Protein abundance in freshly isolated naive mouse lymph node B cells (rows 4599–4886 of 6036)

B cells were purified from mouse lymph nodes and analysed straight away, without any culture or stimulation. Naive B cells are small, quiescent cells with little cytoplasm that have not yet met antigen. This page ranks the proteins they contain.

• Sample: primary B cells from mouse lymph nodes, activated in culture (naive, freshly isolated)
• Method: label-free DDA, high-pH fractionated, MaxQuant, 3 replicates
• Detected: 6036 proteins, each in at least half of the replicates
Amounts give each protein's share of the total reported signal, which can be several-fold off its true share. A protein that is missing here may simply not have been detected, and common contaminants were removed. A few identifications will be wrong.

| Gene | Abundance (ppm) | Seen in |
| --- | --- | --- |
| Cox7b | 4.2 | 3/3 |
| Ntmt1 | 4.2 | 3/3 |
| Padi2 | 4.2 | 3/3 |
| Aagab | 4.2 | 3/3 |
| Ap4e1 | 4.2 | 3/3 |
| Tle4 | 4.2 | 3/3 |
| Mrpl57 | 4.2 | 3/3 |
| Orc4 | 4.2 | 3/3 |
| Isca1 | 4.2 | 3/3 |
| Gle1 | 4.2 | 3/3 |
| Sgk3 | 4.2 | 3/3 |
| Cog8 | 4.2 | 3/3 |
| Ascc1 | 4.2 | 3/3 |
| Dennd4c | 4.2 | 3/3 |
| Rusf1 | 4.2 | 3/3 |
| Rab19 | 4.2 | 3/3 |
| Col6a1 | 4.2 | 3/3 |
| Mon1b | 4.1 | 3/3 |
| Kcmf1 | 4.1 | 3/3 |
| Lax1 | 4.1 | 3/3 |
| Cyb5r4 | 4.1 | 3/3 |
| Bloc1s4 | 4.1 | 3/3 |
| Osbpl2 | 4.1 | 3/3 |
| Kntc1 | 4.1 | 2/3 |
| Wdsub1 | 4.1 | 3/3 |
| Anks1a | 4.1 | 3/3 |
| Rmnd5a | 4.1 | 3/3 |
| Tbce | 4.1 | 3/3 |
| Fbxo3 | 4.1 | 3/3 |
| Dpp7 | 4.1 | 3/3 |
| Ptp4a3 | 4.1 | 3/3 |
| Zcchc10 | 4.1 | 3/3 |
| Smc4 | 4.1 | 3/3 |
| Carnmt1 | 4.1 | 3/3 |
| Cryzl2 | 4.1 | 3/3 |
| Gatb | 4.1 | 3/3 |
| Ifrd1 | 4.1 | 3/3 |
| Mvd | 4.1 | 3/3 |
| Dph6 | 4.1 | 3/3 |
| Nhej1 | 4.1 | 3/3 |
| Cdk2ap1/Cdk2ap2 | 4.1 | 3/3 |
| Mitd1 | 4.1 | 3/3 |
| Hikeshi | 4 | 3/3 |
| Dynll2 | 4 | 2/3 |
| Tdp1 | 4 | 3/3 |
| Cmtm6 | 4 | 3/3 |
| Xylt1 | 4 | 2/3 |
| P01680 | 4 | 3/3 |
| Gpn1 | 4 | 3/3 |
| Phf20l1 | 4 | 3/3 |
| Ube2j1 | 4 | 3/3 |
| Tada1 | 4 | 3/3 |
| Ccdc6 | 4 | 3/3 |
| Mvb12a | 4 | 3/3 |
| Deaf1 | 4 | 3/3 |
| Tsen34 | 4 | 3/3 |
| Pex5 | 4 | 3/3 |
| Med15 | 4 | 3/3 |
| Mtmr2 | 4 | 3/3 |
| Zfand2b | 4 | 3/3 |
| Lrrc20 | 4 | 3/3 |
| Mlst8 | 3.9 | 3/3 |
| Gdap2 | 3.9 | 3/3 |
| Ncoa1 | 3.9 | 3/3 |
| Xxylt1 | 3.9 | 3/3 |
| Rbsn | 3.9 | 3/3 |
| Mrps24 | 3.9 | 3/3 |
| Lrrfip2 | 3.9 | 3/3 |
| Gngt2 | 3.9 | 3/3 |
| Pdrg1 | 3.9 | 3/3 |
| Man1b1 | 3.9 | 3/3 |
| Stard3nl | 3.9 | 3/3 |
| Ndrg1 | 3.9 | 3/3 |
| Ubap1 | 3.9 | 3/3 |
| Fndc3a | 3.9 | 3/3 |
| Rapgef4 | 3.9 | 3/3 |
| Naa40 | 3.9 | 3/3 |
| Adat3 | 3.9 | 3/3 |
| Yipf4 | 3.9 | 3/3 |
| Dennd2d | 3.9 | 3/3 |
| Dph1 | 3.9 | 3/3 |
| Cdyl2 | 3.9 | 3/3 |
| Coq7 | 3.9 | 3/3 |
| Zc3h3 | 3.9 | 3/3 |
| Ralgapa1 | 3.9 | 3/3 |
| Cdc37l1 | 3.9 | 3/3 |
| Tnk2 | 3.9 | 3/3 |
| Mrpl28 | 3.9 | 3/3 |
| Znf598 | 3.9 | 3/3 |
| C1galt1 | 3.8 | 3/3 |
| Atp11b | 3.8 | 3/3 |
| Fbxo6 | 3.8 | 3/3 |
| Mtmr14 | 3.8 | 3/3 |
| Sdf4 | 3.8 | 3/3 |
| Rabepk | 3.8 | 3/3 |
| Epc1 | 3.8 | 3/3 |
| Pnisr | 3.8 | 3/3 |
| Cmss1 | 3.8 | 3/3 |
| P01666 | 3.8 | 3/3 |
| Slc25a35 | 3.8 | 3/3 |
| Bdh1 | 3.8 | 3/3 |
| Adat2 | 3.8 | 3/3 |
| Ccdc90b | 3.8 | 3/3 |
| Patl1 | 3.8 | 3/3 |
| Scml4 | 3.8 | 3/3 |
| Crbn | 3.8 | 2/3 |
| Cog6 | 3.8 | 3/3 |
| Nlrc4 | 3.8 | 3/3 |
| Elf4 | 3.8 | 3/3 |
| Rbm15b | 3.8 | 3/3 |
| Cd36 | 3.8 | 3/3 |
| Ugdh | 3.8 | 3/3 |
| Haus1 | 3.8 | 3/3 |
| Sh3pxd2a | 3.8 | 3/3 |
| Slc9a1 | 3.8 | 3/3 |
| Mrps33 | 3.8 | 3/3 |
| Pbx2 | 3.8 | 3/3 |
| Hgsnat | 3.7 | 3/3 |
| Svbp | 3.7 | 3/3 |
| Hif1an | 3.7 | 3/3 |
| Slc30a6 | 3.7 | 3/3 |
| Slc25a46 | 3.7 | 3/3 |
| Ptpra | 3.7 | 3/3 |
| Nabp2 | 3.7 | 3/3 |
| Scamp4 | 3.7 | 2/3 |
| Slc9a6 | 3.7 | 3/3 |
| Tubgcp6 | 3.7 | 3/3 |
| Med18 | 3.7 | 3/3 |
| Abhd10 | 3.7 | 3/3 |
| Gba1 | 3.7 | 3/3 |
| Gpat3 | 3.7 | 3/3 |
| Ss18 | 3.7 | 3/3 |
| Srfbp1 | 3.7 | 3/3 |
| Golt1b | 3.7 | 3/3 |
| Zfp91 | 3.7 | 3/3 |
| Aars2 | 3.7 | 2/3 |
| Llgl1 | 3.7 | 3/3 |
| Arl6ip4 | 3.7 | 3/3 |
| Tnik | 3.7 | 3/3 |
| Rwdd4 | 3.7 | 3/3 |
| Hgh1 | 3.7 | 3/3 |
| Mrps25 | 3.6 | 3/3 |
| Stxbp5 | 3.6 | 3/3 |
| Clu | 3.6 | 3/3 |
| Lclat1 | 3.6 | 3/3 |
| Afg1l | 3.6 | 3/3 |
| Tex264 | 3.6 | 3/3 |
| Fyco1 | 3.6 | 3/3 |
| Q3UE31 | 3.6 | 3/3 |
| Mki67 | 3.6 | 3/3 |
| Yipf5 | 3.6 | 3/3 |
| Sumf2 | 3.6 | 3/3 |
| Znf687 | 3.6 | 3/3 |
| Nudt18 | 3.6 | 3/3 |
| mt-Nd2 | 3.6 | 3/3 |
| Cask | 3.6 | 3/3 |
| Slc30a7 | 3.6 | 3/3 |
| Smpd2 | 3.6 | 3/3 |
| Mapk8 | 3.6 | 3/3 |
| Pknox1 | 3.6 | 3/3 |
| Tbrg1 | 3.6 | 3/3 |
| Ssh1 | 3.6 | 3/3 |
| Smg5 | 3.6 | 3/3 |
| Tmem222 | 3.6 | 3/3 |
| Lman2l | 3.6 | 3/3 |
| Rnf126 | 3.6 | 3/3 |
| Znf131 | 3.6 | 3/3 |
| Mllt6 | 3.6 | 3/3 |
| Glyctk | 3.6 | 3/3 |
| Eif2ak4 | 3.6 | 3/3 |
| Mrps5 | 3.6 | 3/3 |
| Ighmbp2 | 3.6 | 3/3 |
| Rabgap1l | 3.6 | 3/3 |
| Psme4 | 3.5 | 3/3 |
| Rnaseh1 | 3.5 | 3/3 |
| Brwd1 | 3.5 | 3/3 |
| Enkd1 | 3.5 | 3/3 |
| Pacc1 | 3.5 | 3/3 |
| Srek1ip1 | 3.5 | 3/3 |
| Ptpn12 | 3.5 | 3/3 |
| Ltb | 3.5 | 3/3 |
| P2rx4 | 3.5 | 3/3 |
| Inf2 | 3.5 | 3/3 |
| Mtif3 | 3.5 | 3/3 |
| Ccnl2 | 3.5 | 3/3 |
| Uap1 | 3.5 | 3/3 |
| Rab28 | 3.5 | 3/3 |
| Camk2g | 3.5 | 3/3 |
| Hps5 | 3.5 | 3/3 |
| Nagpa | 3.5 | 3/3 |
| Ehhadh | 3.4 | 3/3 |
| P01747 | 3.4 | 3/3 |
| Tlk1 | 3.4 | 3/3 |
| Mrm1 | 3.4 | 3/3 |
| Golga7 | 3.4 | 3/3 |
| Tmf1 | 3.4 | 3/3 |
| St3gal1 | 3.4 | 3/3 |
| Alg3 | 3.4 | 3/3 |
| Tsen54 | 3.4 | 3/3 |
| Pik3ca | 3.4 | 3/3 |
| Dst | 3.4 | 3/3 |
| Znf608 | 3.4 | 3/3 |
| Pdk2 | 3.4 | 3/3 |
| Coa6 | 3.4 | 3/3 |
| Fbxl20 | 3.4 | 3/3 |
| Hdac6 | 3.4 | 3/3 |
| Dipk1a | 3.4 | 3/3 |
| Pdxp | 3.4 | 3/3 |
| Ccnl1 | 3.4 | 3/3 |
| Tada2b | 3.4 | 3/3 |
| Ofd1 | 3.4 | 3/3 |
| Med13 | 3.4 | 3/3 |
| Mrpl16 | 3.4 | 3/3 |
| Vav3 | 3.4 | 3/3 |
| Dxo | 3.4 | 3/3 |
| Dync1li2 | 3.3 | 3/3 |
| Arhgap12 | 3.3 | 3/3 |
| Sidt2 | 3.3 | 3/3 |
| Orc5 | 3.3 | 3/3 |
| Polr1h | 3.3 | 3/3 |
| Ptpn9 | 3.3 | 3/3 |
| Chchd10 | 3.3 | 3/3 |
| Nbeal2 | 3.3 | 3/3 |
| Apoe | 3.3 | 3/3 |
| Ovca2 | 3.3 | 3/3 |
| Ccs | 3.3 | 3/3 |
| Pnpla6 | 3.3 | 3/3 |
| Foxred1 | 3.3 | 3/3 |
| Tsc22d2 | 3.3 | 3/3 |
| Akt1s1 | 3.3 | 2/3 |
| Gps2 | 3.3 | 3/3 |
| Cant1 | 3.3 | 3/3 |
| Pef1 | 3.3 | 3/3 |
| G6pc3 | 3.3 | 3/3 |
| Rreb1 | 3.3 | 3/3 |
| Plaur | 3.3 | 3/3 |
| Arfrp1 | 3.2 | 3/3 |
| Fastkd2 | 3.2 | 3/3 |
| Tceanc2 | 3.2 | 3/3 |
| Dnajc1 | 3.2 | 3/3 |
| Prr14l | 3.2 | 2/3 |
| Tmc8 | 3.2 | 3/3 |
| Fsip2 | 3.2 | 2/3 |
| Pop4 | 3.2 | 3/3 |
| Alg9 | 3.2 | 3/3 |
| Pigb | 3.2 | 3/3 |
| Rps6kb1 | 3.2 | 3/3 |
| Sinhcaf | 3.2 | 3/3 |
| Prdm10 | 3.2 | 3/3 |
| Kansl2 | 3.2 | 3/3 |
| Vps13a | 3.2 | 3/3 |
| Zfp292 | 3.2 | 3/3 |
| Cdan1 | 3.2 | 3/3 |
| Uhrf1 | 3.2 | 3/3 |
| Pop5 | 3.2 | 3/3 |
| Etv6 | 3.2 | 2/3 |
| Smad4 | 3.2 | 3/3 |
| St14 | 3.2 | 3/3 |
| Ppp1r13b | 3.2 | 3/3 |
| Cdk6 | 3.2 | 3/3 |
| Arrdc1 | 3.2 | 3/3 |
| Lipa | 3.2 | 3/3 |
| Ltv1 | 3.2 | 3/3 |
| Lsm12 | 3.2 | 3/3 |
| Srp19 | 3.1 | 3/3 |
| Ppm1d | 3.1 | 3/3 |
| Tnrc6b | 3.1 | 3/3 |
| Prim1 | 3.1 | 3/3 |
| Gadd45gip1 | 3.1 | 2/3 |
| Aptx | 3.1 | 3/3 |
| Naa16 | 3.1 | 3/3 |
| Snapc4 | 3.1 | 2/3 |
| Poc1a | 3.1 | 3/3 |
| Tifa | 3.1 | 3/3 |
| Ankrd28 | 3.1 | 3/3 |
| Ints15 | 3.1 | 3/3 |
| Q922M7 | 3.1 | 3/3 |
| Ranbp9 | 3.1 | 3/3 |
| Znf574 | 3.1 | 3/3 |
| Sphk2 | 3.1 | 3/3 |
| Dcp2 | 3.1 | 3/3 |
| Rgl2 | 3.1 | 3/3 |
| Q8BGC1 | 3.1 | 3/3 |
| Diaph2 | 3 | 3/3 |
| Heatr3 | 3 | 3/3 |
| Pusl1 | 3 | 2/3 |
| Slc25a51 | 3 | 3/3 |
| L3mbtl3 | 3 | 3/3 |